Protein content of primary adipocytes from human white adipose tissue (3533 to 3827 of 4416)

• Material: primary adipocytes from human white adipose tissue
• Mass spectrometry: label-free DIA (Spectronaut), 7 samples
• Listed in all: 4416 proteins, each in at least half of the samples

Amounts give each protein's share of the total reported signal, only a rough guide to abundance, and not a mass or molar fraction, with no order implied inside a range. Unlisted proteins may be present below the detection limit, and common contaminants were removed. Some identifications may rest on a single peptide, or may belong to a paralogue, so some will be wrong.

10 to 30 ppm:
Alanine--tRNA ligase, mitochondrial (AARS2) [Q5JTZ9]; 4-aminobutyrate aminotransferase, mitochondrial (ABAT) [P80404]; BRISC complex subunit Abraxas 2 (ABRAXAS2) [Q15018]; Arf-GAP with coiled-coil, ANK repeat and PH domain-containing protein 2 (ACAP2) [Q15057]; Peroxisomal succinyl-coenzyme A thioesterase (ACOT4) [Q8N9L9]; Adhesion G protein-coupled receptor L2 (ADGRL2) [O95490]; Arf-GAP with GTPase, ANK repeat and PH domain-containing protein 3 (AGAP3) [Q96P47]; AH receptor-interacting protein (AIP) [O00170]; A-kinase anchor protein 1, mitochondrial (AKAP1) [Q92667]; Dol-P-Man:Man(7)GlcNAc(2)-PP-Dol alpha-1,6-mannosyltransferase (ALG12) [Q9BV10]; Anaphase-promoting complex subunit 1 (ANAPC1) [Q9H1A4]; Anaphase-promoting complex subunit 4 (ANAPC4) [Q9UJX5]; Isoform of Q01484, Ankyrin-2 (ANK2) [A0A5F9ZGS5]; Ankyrin repeat and LEM domain-containing protein 2 (ANKLE2) [Q86XL3]; Ankyrin repeat domain-containing protein 35 (ANKRD35) [Q8N283].
Amyloid beta precursor protein binding family B member 2 (APBB2) [Q92870]; Arfaptin-1 (ARFIP1) [P53367]; Rho GTPase-activating protein 18 (ARHGAP18) [Q8N392]; Rho guanine nucleotide exchange factor 17 (ARHGEF17) [Q96PE2]; Arylsulfatase D (ARSD) [P51689]; Phospholipid-transporting ATPase IG (ATP11C) [Q8NB49]; ATP synthase mitochondrial F1 complex assembly factor 2 (ATPAF2) [Q8N5M1]; Late secretory pathway protein AVL9 homolog (AVL9) [Q8NBF6]; Zinc-alpha-2-glycoprotein (AZGP1) [P25311]; Apoptosis regulator BAX (BAX) [Q07812]; BLOC-1-related complex subunit 6 (BORCS6) [Q96GS4]; BLOC-1-related complex subunit 8 (BORCS8) [Q96FH0]; Lys-63-specific deubiquitinase BRCC36 (BRCC3) [P46736]; UPF0449 protein C19orf25 (C19orf25) [Q9UFG5]; Protein C1orf43 (C1orf43) [Q9BWL3].
C2 domain-containing protein 5 (C2CD5) [Q86YS7]; Coiled-coil domain-containing protein 25 (CCDC25) [Q86WR0]; Coiled-coil domain-containing protein 69 (CCDC69) [A6NI79]; Cyclin-Y (CCNY) [Q8ND76]; CD276 antigen (CD276) [Q5ZPR3]; Cdc42 effector protein 2 (CDC42EP2) [O14613]; Cadherin-5 (CDH5) [P33151]; Cyclin-dependent kinase 5 (CDK5) [Q00535]; Cyclin-dependent kinase 4 inhibitor C (CDKN2C) [P42773]; CCAAT/enhancer-binding protein alpha (CEBPA) [P49715]; Complement factor D (CFD) [P00746]; Cholinephosphotransferase 1 (CHPT1) [Q8WUD6]; Methylosome subunit pICln (CLNS1A) [P54105]; Chymase (CMA1) [P23946]; Protein canopy homolog 3 (CNPY3) [Q9BT09].
Protein canopy homolog 4 (CNPY4) [Q8N129]; Conserved oligomeric Golgi complex subunit 1 (COG1) [Q8WTW3]; Collagen alpha-1(XII) chain (COL12A1) [Q99715]; COMM domain-containing protein 9 (COMMD9) [Q9P000]; Oxygen-dependent coproporphyrinogen-III oxidase, mitochondrial (CPOX) [P36551]; Carbamoyl-phosphate synthase [ammonia], mitochondrial (CPS1) [P31327]; Protein disulfide isomerase CRELD2 (CRELD2) [Q6UXH1]; Casein kinase I isoform alpha (CSNK1A1) [P48729]; Casein kinase I isoform delta (CSNK1D) [P48730]; Cleavage stimulation factor subunit 1 (CSTF1) [Q05048]; Cleavage stimulation factor subunit 2 (CSTF2) [P33240]; Beta-catenin-like protein 1 (CTNNBL1) [Q8WYA6]; Lysosomal protective protein (CTSA) [P10619]; Cathepsin G (CTSG) [P08311]; Lanosterol 14-alpha demethylase (CYP51A1) [Q16850].
D-2-hydroxyglutarate dehydrogenase, mitochondrial (D2HGDH) [Q8N465]; Diacylglycerol lipase-beta (DAGLB) [Q8NCG7]; DDB1- and CUL4-associated factor 1 (DCAF1) [Q9Y4B6]; DDB1- and CUL4-associated factor 6 (DCAF6) [Q58WW2]; Decreased expression in renal and prostate cancer protein (DERPC) [P0CG12]; ATP-dependent RNA helicase DHX29 (DHX29) [Q7Z478]; DmX-like protein 1 (DMXL1) [Q9Y485]; DnaJ homolog subfamily A member 1 (DNAJA1) [P31689]; Dedicator of cytokinesis protein 6 (DOCK6) [Q96HP0]; Dedicator of cytokinesis protein 7 (DOCK7) [Q96N67]; Isoform of Q2PZI1, Probable C-mannosyltransferase DPY19L1 (DPY19L1) [A0A1B0GW05]; Dystonin (DST) [Q03001]; EF-hand domain-containing protein D2 (EFHD2) [Q96C19]; Elongation factor-like GTPase 1 (EFL1) [Q7Z2Z2]; Eukaryotic translation initiation factor 2D (EIF2D) [P41214].
Elongator complex protein 1 (ELP1) [O95163]; Echinoderm microtubule-associated protein-like 1 (EML1) [O00423]; Protein enabled homolog (ENAH) [Q8N8S7]; Epsin-1 (EPN1) [Q9Y6I3]; Prothrombin (F2) [P00734]; FAS-associated death domain protein (FADD) [Q13158]; Protein FAM107B (FAM107B) [Q9H098]; Protein FAM210A (FAM210A) [Q96ND0]; Protein FAM210B, mitochondrial (FAM210B) [Q96KR6]; Fatty acyl-CoA reductase 1 (FAR1) [Q8WVX9]; FERM, ARHGEF and pleckstrin domain-containing protein 1 (FARP1) [Q9Y4F1]; FAST kinase domain-containing protein 2, mitochondrial (FASTKD2) [Q9NYY8]; Acidic fibroblast growth factor intracellular-binding protein (FIBP) [O43427]; FK506-binding protein 15 (FKBP15) [Q5T1M5]; Peptidyl-prolyl cis-trans isomerase FKBP4 (FKBP4) [Q02790].
GDP-fucose protein O-fucosyltransferase 4 (FUT11) [Q495W5]; Cyclin-G-associated kinase (GAK) [O14976]; Polypeptide N-acetylgalactosaminyltransferase 12 (GALNT12) [Q8IXK2]; Glutamyl-tRNA(Gln) amidotransferase subunit B, mitochondrial (GATB) [O75879]; Guanylate-binding protein 1 (GBP1) [P32455]; GRIP and coiled-coil domain-containing protein 1 (GCC1) [Q96CN9]; ADP-ribosylation factor-binding protein GGA2 (GGA2) [Q9UJY4]; Gamma-glutamyl hydrolase (GGH) [Q92820]; Glutathione hydrolase 7 (GGT7) [Q9UJ14]; ARF GTPase-activating protein GIT2 (GIT2) [Q14161]; Golgin subfamily A member 2 (GOLGA2) [Q08379]; Glycerol-3-phosphate acyltransferase 4 (GPAT4) [Q86UL3]; Gephyrin (GPHN) [Q9NQX3]; Protein GPR107 (GPR107) [Q5VW38]; GRIP1-associated protein 1 (GRIPAP1) [Q4V328].
G-rich sequence factor 1 (GRSF1) [Q12849]; GTP-binding protein 10 (GTPBP10) [A4D1E9]; HCLS1-associated protein X-1 (HAX1) [O00165]; Beta-hexosaminidase subunit beta (HEXB) [P07686]; Protein HGH1 homolog (HGH1) [Q9BTY7]; HLA class II histocompatibility antigen, DR alpha chain (HLA-DRA) [P01903]; Heterogeneous nuclear ribonucleoprotein F (HNRNPF) [P52597]; Heparan sulfate glucosamine 3-O-sulfotransferase 3B1 (HS3ST3B1/HS3ST3A1) [Q9Y662]; Inactive hydroxysteroid dehydrogenase-like protein 1 (HSDL1) [Q3SXM5]; Heat shock 70 kDa protein 12B (HSPA12B) [Q96MM6]; 17S U2 SnRNP complex component HTATSF1 (HTATSF1) [O43719]; Hyccin (HYCC1) [Q9BYI3]; Interleukin-6 receptor subunit beta (IL6ST) [P40189]; Integrin-linked kinase-associated serine/threonine phosphatase 2C (ILKAP) [Q9H0C8]; Inositol hexakisphosphate kinase 1 (IP6K1) [Q92551].
T-cell immunomodulatory protein (ITFG1) [Q8TB96]; Inositol 1,4,5-trisphosphate-gated calcium channel ITPR2 (ITPR2) [Q14571]; Inositol 1,4,5-trisphosphate receptor-interacting protein-like 2 (ITPRIPL2) [Q3MIP1]; BTB/POZ domain-containing protein KCTD21 (KCTD21) [Q4G0X4]; ER lumen protein-retaining receptor 2 (KDELR2) [P33947]; Alpha-ketoglutarate dehydrogenase component 4 (KGD4) [P82909]; La-related protein 4B (LARP4B) [Q92615]; G-protein coupled receptor-associated protein LMBRD2 (LMBRD2) [Q68DH5]; Lipase maturation factor 2 (LMF2) [Q9BU23]; Leucine-rich repeat-containing protein 14 (LRRC14) [Q15048]; Putative RNA-binding protein Luc7-like 2 (LUC7L2) [Q9Y383]; Mannosyl-oligosaccharide 1,2-alpha-mannosidase IA (MAN1A1) [P33908]; Mitogen-activated protein kinase kinase kinase 7 (MAP3K7) [O43318]; Methionine aminopeptidase 1 (METAP1) [P53582]; eEF1A lysine and N-terminal methyltransferase (METTL13) [Q8N6R0].
Lactadherin (MFGE8) [Q08431]; Melanoma inhibitory activity protein 2 (MIA2) [Q96PC5]; Calcium uptake protein 1, mitochondrial (MICU1) [Q9BPX6]; Mitochondrial dynamics protein MIEF1 (MIEF1) [Q9NQG6]; Matrix metalloproteinase-14 (MMP14) [P50281]; Molybdopterin synthase catalytic subunit (MOCS2) [O96007]; Myeloperoxidase (MPO) [P05164]; C-type mannose receptor 2 (MRC2) [Q9UBG0]; Large ribosomal subunit protein uL16m (MRPL16) [Q9NX20]; Large ribosomal subunit protein bL27m (MRPL27) [Q9P0M9]; Large ribosomal subunit protein bL33m (MRPL33) [O75394]; Large ribosomal subunit protein bL34m (MRPL34) [Q9BQ48]; Large ribosomal subunit protein mL39 (MRPL39) [Q9NYK5]; Protein misato homolog 1 (MSTO1) [Q9BUK6]; Metastasis-associated protein MTA2 (MTA2) [O94776].
Methenyltetrahydrofolate synthase domain-containing protein (MTHFSD) [Q2M296]; Phosphatidylinositol-3-phosphate phosphatase MTMR1 (MTMR1) [Q13613]; Phosphatidylinositol-3,5-bisphosphate 3-phosphatase MTMR3 (MTMR3) [Q13615]; Interferon-induced GTP-binding protein Mx2 (MX2) [P20592]; E3 ubiquitin-protein ligase MYCBP2 (MYCBP2) [O75592]; N-alpha-acetyltransferase 10 (NAA10) [P41227]; NAD kinase 2, mitochondrial (NADK2) [Q4G0N4]; NADH dehydrogenase [ubiquinone] 1 alpha subcomplex subunit 11 (NDUFA11) [Q86Y39]; Nestin (NES) [P48681]; N-myc-interactor (NMI) [Q13287]; Glucocorticoid receptor (NR3C1) [P04150]; Cytosolic 5'-nucleotidase 3A (NT5C3A) [Q9H0P0]; 7-methylguanosine phosphate-specific 5'-nucleotidase (NT5C3B) [Q969T7]; Cytosolic Fe-S cluster assembly factor NUBP2 (NUBP2) [Q9Y5Y2]; NudC domain-containing protein 3 (NUDCD3) [Q8IVD9].
Kinetochore protein Nuf2 (NUF2) [Q9BZD4]; Nuclear pore complex protein Nup153 (NUP153) [P49790]; Nucleoporin p54 (NUP54) [Q7Z3B4]; Opioid growth factor receptor-like protein 1 (OGFRL1) [Q5TC84]; UDP-N-acetylglucosamine--peptide N-acetylglucosaminyltransferase 110 kDa subunit (OGT) [O15294]; Prolyl 4-hydroxylase subunit alpha-1 (P4HA1) [P13674]; Protein PALS1 (PALS1) [Q8N3R9]; Programmed cell death protein 4 (PDCD4) [Q53EL6]; Chronophin (PDXP) [Q96GD0]; Peroxisomal membrane protein 11B (PEX11B) [O96011]; Peroxisomal membrane protein PEX16 (PEX16) [Q9Y5Y5]; Phosphatidylinositol 4-kinase type 2-alpha (PI4K2A) [Q9BTU6]; PTB-containing, cubilin and LRP1-interacting protein (PID1) [Q7Z2X4]; Phosphatidylinositol 3-kinase catalytic subunit type 3 (PIK3C3) [Q8NEB9]; Phosphatidylinositol 4,5-bisphosphate 3-kinase catalytic subunit alpha isoform (PIK3CA) [P42336].
Phosphoinositide 3-kinase regulatory subunit 4 (PIK3R4) [Q99570]; Phosphatidylinositol 5-phosphate 4-kinase type-2 alpha (PIP4K2A) [P48426]; 1-phosphatidylinositol 4,5-bisphosphate phosphodiesterase delta-4 (PLCD4) [Q9BRC7]; Patatin-like phospholipase domain-containing protein 4 (PNPLA4) [P41247]; DNA-directed RNA polymerase II subunit RPB9 (POLR2I) [P36954]; Liprin-alpha-1 (PPFIA1) [Q13136]; Protein phosphatase 1L (PPM1L) [Q5SGD2]; Serine/threonine-protein phosphatase 2A 56 kDa regulatory subunit epsilon isoform (PPP2R5E) [Q16537]; Serine/threonine-protein phosphatase 2B catalytic subunit gamma isoform (PPP3CC) [P48454]; Serine/threonine-protein phosphatase 6 regulatory subunit 3 (PPP6R3) [Q5H9R7]; Palmitoyl-protein thioesterase 1 (PPT1) [P50897]; U4/U6 small nuclear ribonucleoprotein Prp31 (PRPF31) [Q8WWY3]; Proteasome subunit beta type-8 (PSMB8) [P28062]; Prostaglandin reductase 3 (PTGR3) [Q8N4Q0]; Receptor-type tyrosine-protein phosphatase S (PTPRS) [Q13332].
Poly(U)-binding-splicing factor PUF60 (PUF60) [Q9UHX1]; Pseudouridylate synthase 1 homolog (PUS1) [Q9Y606]; PX domain-containing protein 1 (PXDC1) [Q5TGL8]; Ras-related protein Rab-6B (RAB6B) [Q9NRW1]; Ran-binding protein 6 (RANBP6) [O60518]; Ras-associated and pleckstrin homology domains-containing protein 1 (RAPH1) [Q70E73]; Serine hydrolase RBBP9 (RBBP9) [O75884]; RNA-binding protein 14 (RBM14) [Q96PK6]; RCC1 and BTB domain-containing protein 2 (RCBTB2) [O95199]; Regulator of chromosome condensation (RCC1) [P18754]; Retinol dehydrogenase 10 (RDH10) [Q8IZV5]; RAB11-binding protein RELCH (RELCH) [Q9P260]; Rhomboid-related protein 4 (RHBDD1) [Q8TEB9]; RNA polymerase II-associated protein 1 (RPAP1) [Q9BWH6]; Regulation of nuclear pre-mRNA domain-containing protein 1B (RPRD1B) [Q9NQG5].
Small ribosomal subunit protein uS14 (RPS29) [P62273]; Ribosomal protein S6 kinase beta-1 (RPS6KB1) [P23443]; Mitochondrial mRNA pseudouridine synthase RPUSD3 (RPUSD3) [Q6P087]; Pseudouridylate synthase RPUSD4, mitochondrial (RPUSD4) [Q96CM3]; RRP12-like protein (RRP12) [Q5JTH9]; Scaffold attachment factor B1 (SAFB) [Q15424]; Protein-associating with the carboxyl-terminal domain of ezrin (SCYL3) [Q8IZE3]; Sestrin-1 (SESN1) [Q9Y6P5]; Secreted frizzled-related protein 1 (SFRP1) [Q8N474]; Serine/threonine-protein kinase SIK2 (SIK2) [Q9H0K1]; Solute carrier family 12 member 9 (SLC12A9) [Q9BXP2]; Mitochondrial thiamine pyrophosphate carrier (SLC25A19) [Q9HC21]; Proton-coupled zinc antiporter SLC30A1 (SLC30A1) [Q9Y6M5]; Sodium/hydrogen exchanger 1 (SLC9A1) [P19634]; STE20-like serine/threonine-protein kinase (SLK) [Q9H2G2].
Mothers against decapentaplegic homolog 3 (SMAD3) [P84022]; SWI/SNF-related matrix-associated actin-dependent regulator of chromatin subfamily E member 1 (SMARCE1) [Q969G3]; Small integral membrane protein 12 (SMIM12) [Q96EX1]; Sorting nexin-29 (SNX29) [Q8TEQ0]; Signal peptide peptidase-like 2A (SPPL2A) [Q8TCT8]; SPRY domain-containing protein 3 (SPRYD3) [Q8NCJ5]; Spectrin beta chain, erythrocytic (SPTB) [P11277]; Serine/arginine repetitive matrix protein 2 (SRRM2) [Q9UQ35]; Serine/arginine-rich splicing factor 5 (SRSF5) [Q13243]; STAM-binding protein (STAMBP) [O95630]; Double-stranded RNA-binding protein Staufen homolog 1 (STAU1) [O95793]; Serine/threonine-protein kinase 24 (STK24) [Q9Y6E0]; Striatin-4 (STRN4) [Q9NRL3]; Syntaxin-binding protein 5 (STXBP5) [Q5T5C0]; Transcription elongation factor SPT6 (SUPT6H) [Q7KZ85].
Serine/threonine-protein kinase TAO1 (TAOK1) [Q7L7X3]; Antigen peptide transporter 1 (TAP1) [Q03518]; Threonine--tRNA ligase, mitochondrial (TARS2) [Q9BW92]; TBC1 domain family member 23 (TBC1D23) [Q9NUY8]; Tubulin-folding cofactor B (TBCB) [Q99426]; Serine/threonine-protein kinase TBK1 (TBK1) [Q9UHD2]; Transcription elongation regulator 1 (TCERG1) [O14776]; Treacle protein (TCOF1) [Q13428]; T-complex protein 11-like protein 1 (TCP11L1) [Q9NUJ3]; Transcription factor E3 (TFE3) [P19532]; Transforming growth factor beta-1-induced transcript 1 protein (TGFB1I1) [O43294]; Trans-Golgi network integral membrane protein 2 (TGOLN2) [O43493]; Acyl-coenzyme A thioesterase THEM4 (THEM4) [Q5T1C6]; Threonine synthase-like 2 (THNSL2) [Q86YJ6]; THUMP domain-containing protein 1 (THUMPD1) [Q9NXG2].
Protein TMED8 (TMED8) [Q6PL24]; Endosomal/lysosomal proton channel TMEM175 (TMEM175) [Q9BSA9]; Transmembrane protein 177 (TMEM177) [Q53S58]; Transmembrane protein 214 (TMEM214) [Q6NUQ4]; Transmembrane protein 263 (TMEM263) [Q8WUH6]; Transmembrane protein 50B (TMEM50B) [P56557]; Torsin-1A-interacting protein 1 (TOR1AIP1) [Q5JTV8]; Torsin-1B (TOR1B) [O14657]; TP53-binding protein 1 (TP53BP1) [Q12888]; Two pore channel protein 1 (TPCN1) [Q9ULQ1]; Trafficking protein particle complex subunit 8 (TRAPPC8) [Q9Y2L5]; Triple functional domain protein (TRIO) [O75962]; Thyroid receptor-interacting protein 11 (TRIP11) [Q15643]; Alpha-taxilin (TXLNA) [P40222]; Ubiquitin-associated protein 2-like (UBAP2L) [Q14157].
Ubiquitin-conjugating enzyme E2 G1 (UBE2G1) [P62253]; Ubiquitin-conjugating enzyme E2 G2 (UBE2G2) [P60604]; (E3-independent) E2 ubiquitin-conjugating enzyme (UBE2O) [Q9C0C9]; Ubiquitin-protein ligase E3A (UBE3A) [Q05086]; Nucleolar transcription factor 1 (UBTF) [P17480]; Ubiquitin carboxyl-terminal hydrolase 39 (USP39) [Q53GS9]; UV radiation resistance-associated gene protein (UVRAG) [Q9P2Y5]; Vacuolar ATPase assembly protein VMA12 (VMA12) [Q8N511]; Vimentin-type intermediate filament-associated coiled-coil protein (VMAC) [Q2NL98]; Vacuolar protein sorting-associated protein 18 homolog (VPS18) [Q9P253]; Vacuolar protein sorting-associated protein 41 homolog (VPS41) [P49754]; Syndetin (VPS50) [Q96JG6]; Vacuolar protein sorting-associated protein 51 homolog (VPS51) [Q9UID3]; Actin-binding protein WASF2 (WASF2) [Q9Y6W5]; WD repeat-containing protein 18 (WDR18) [Q9BV38].
WD repeat-containing protein 41 (WDR41) [Q9HAD4]; WD repeat domain phosphoinositide-interacting protein 4 (WDR45) [Q9Y484]; WD repeat-containing protein 82 (WDR82) [Q6UXN9]; WD repeat domain phosphoinositide-interacting protein 1 (WIPI1) [Q5MNZ9]; Protein wntless homolog (WLS) [Q5T9L3]; 5'-3' exoribonuclease 2 (XRN2) [Q9H0D6]; Protein YIF1A (YIF1A) [O95070]; Abscission/NoCut checkpoint regulator (ZFYVE19) [Q96K21]; CAAX prenyl protease 1 homolog (ZMPSTE24) [O75844]; BUB3-interacting and GLEBS motif-containing protein ZNF207 (ZNF207) [O43670].